Title: PC O-35:1

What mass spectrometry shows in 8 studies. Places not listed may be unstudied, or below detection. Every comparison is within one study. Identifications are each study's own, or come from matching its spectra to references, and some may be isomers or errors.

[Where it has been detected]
- skeletal muscle (Danio rerio) — 1 study
- HEK293 cells (Homo sapiens) — 1 study
- 22Rv1 cells (Homo sapiens) — 1 study
- superior frontal grey matter (Homo sapiens) — 1 study
- superior frontal white matter (Homo sapiens) — 1 study
- superior parietal grey matter (Homo sapiens) — 1 study
- superior parietal white matter (Homo sapiens) — 1 study
- MIA PaCa-2 cells (Homo sapiens) — 1 study
- brain (Mesocricetus auratus) — 1 study
- testis (Mus musculus) — 1 study
- lung (Mus musculus) — 1 study
- mPDAC1 cells (Mus musculus) — 1 study
- pancreatic cancer cells (Mus musculus) — 1 study

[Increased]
- KrasG12D; Trp53-null mouse pancreatic ductal adenocarcinoma cells (mPDAC1) cultured in RPMI-1640 | lipid-depleted vs lipid-replete serum, in RPMI | 1.8x (n=3)
- KrasG12D; Trp53-null mouse pancreatic ductal adenocarcinoma cells (mPDAC1) cultured in TIFM supplemented with 1.149 mM arginine vs KrasG12D; Trp53-null mouse pancreatic ductal adenocarcinoma cells (mPDAC1) cultured in TIFM | arginine supplementation (1.149 mM) vs none, in TIFM with lipid-replete serum | 3.1x (n=3)